# At3g56720 – Pre-mRNA-splicing factor, Arabidopsis thaliana

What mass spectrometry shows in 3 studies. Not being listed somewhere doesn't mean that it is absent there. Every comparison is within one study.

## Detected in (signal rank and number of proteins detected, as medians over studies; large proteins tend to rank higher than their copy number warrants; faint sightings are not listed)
* whole plant: rank 5300 of 10000 (1 study)

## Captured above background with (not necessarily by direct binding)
* GBPL3-TurboID-3HA pull-down vs wild-type control pull-down [streptavidin pull-downs from biotin-treated 7-day-old Arabidopsis thaliana seedlings]: quantified only in GBPL3 bait (n=2)
* PININ-TurboID vs TurboID-YFP control [streptavidin pull-downs from 10-day-old Arabidopsis thaliana seedlings]: 17x (n=3)